Schizosaccharomyces pombe hem15 – Ferrochelatase, mitochondrial [O59786]

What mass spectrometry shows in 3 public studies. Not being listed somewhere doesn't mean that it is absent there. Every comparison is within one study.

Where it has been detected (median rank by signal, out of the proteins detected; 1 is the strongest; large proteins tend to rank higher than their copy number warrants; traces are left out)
• cultured cells | #1900 of 3000 (2 studies, 1600 to 2300)

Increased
• phosphate-free medium for 4 h vs before starvation, in Schizosaccharomyces pombe whole-cell lysates: 1.4×
• phosphate-free medium for 8 h vs before starvation, in Schizosaccharomyces pombe whole-cell lysates: 1.8×
• phosphate-free medium for 12 h vs before starvation, in Schizosaccharomyces pombe whole-cell lysates: 2×
• phosphate-free medium for 24 h vs before starvation, in Schizosaccharomyces pombe whole-cell lysates: 2.4×